# Rattus norvegicus Sec24a – SEC24 homolog A, COPII coat complex component

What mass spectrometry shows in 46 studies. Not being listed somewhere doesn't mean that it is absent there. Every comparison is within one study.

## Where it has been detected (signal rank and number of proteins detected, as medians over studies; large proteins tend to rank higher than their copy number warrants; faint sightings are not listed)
  prostate | no. 610 of 3900 (1 study)
  spinal cord | no. 1100 of 6700 (2 studies, 660 to 1600)
  cardiac fibroblasts | no. 890 of 2800 (1 study)
  oligodendrocyte precursor cells | no. 1100 of 3400 (1 study)
  submandibular gland | no. 1400 of 4700 (1 study)
  INS-1E cells | no. 1700 of 6300 (2 studies, 1400 to 1900)
  liver | no. 1300 of 3700 (7 studies, 870 to 2000)
  RCS cells | no. 1300 of 3400 (1 study)
  kidney | no. 1900 of 7300 (3 studies, 1900 to 2100)
  cultured neuronal cells | no. 2000 of 6300 (1 study)
  NR8383 cells | no. 2000 of 6000 (1 study)
  primary hepatocytes | no. 1200 of 2200 (1 study)
  cardiomyocytes | no. 1700 of 4200 (2 studies, 1200 to 2200)
  cardiomyocyte-neuron co-culture | no. 1300 of 2500 (1 study)
  astrocytes | no. 1700 of 3700 (1 study)
  lung | no. 2500 of 7600 (2 studies)
  testis | no. 2200 of 5600 (1 study)
  PC12 cells | no. 1900 of 3700 (2 studies, 1300 to 2400)
  cortical neurons | no. 2100 of 4700 (1 study)
  hippocampus | no. 2700 of 8000 (3 studies, 2600 to 4200)
  kidney tubules | no. 2400 of 5900 (1 study)
  skeletal muscle | no. 1900 of 3400 (1 study)
  ovary | no. 1600 of 2400 (1 study)
  bone marrow mesenchymal stromal cells | no. 2900 of 7300 (1 study)
  glomerulus | no. 2700 of 6200 (1 study)
  primitive heart tube | no. 3000 of 7100 (1 study)
  right atrium | no. 2900 of 5700 (1 study)
  nucleus accumbens | no. 3000 of 5900 (2 studies, 2800 to 3100)
  cerebellum molecular layer | no. 2800 of 5100 (1 study)
  left atrium | no. 2900 of 5600 (1 study)
  INS-1 cells | no. 2900 of 5000 (1 study)
  cerebellar white matter | no. 3000 of 4900 (1 study)
  neurointermediate lobe of pituitary | no. 3800 of 7400 (2 studies, 3700 to 3900)
  left ventricle | no. 3400 of 5400 (1 study)
  heart primordium | no. 3900 of 7200 (1 study)
  heart | no. 3800 of 6500 (2 studies)
  brain | no. 3800 of 6100 (2 studies, 2700 to 4900)
  right ventricle | no. 3500 of 5300 (1 study)
  frontal cortex | no. 4400 of 6700 (1 study)

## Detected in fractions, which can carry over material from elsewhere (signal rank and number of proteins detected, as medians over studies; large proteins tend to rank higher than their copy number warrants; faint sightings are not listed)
  INS-1E cells, cytoplasm | no. 1100 of 6800 (1 study)
  liver, microsomes | no. 1500 of 5400 (1 study)

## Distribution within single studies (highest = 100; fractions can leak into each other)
  fractions of INS-1E cells: cytoplasm 100, whole 45, nucleus 6, membranes 5

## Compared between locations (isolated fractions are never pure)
  cytoplasm vs total lysate [Rattus norvegicus INS-1E cells]: 1.7-fold higher (n=3)
  membrane fraction vs total lysate [Rattus norvegicus INS-1E cells]: 12-fold lower (n=3)
  nucleus vs total lysate [Rattus norvegicus INS-1E cells]: 7.1-fold lower (n=3)
  lung vs kidney [Rattus norvegicus]: 1.7-fold lower (n=4)
  right atrium vs right ventricle [heart tissue of rats]: 2-fold higher (n=3)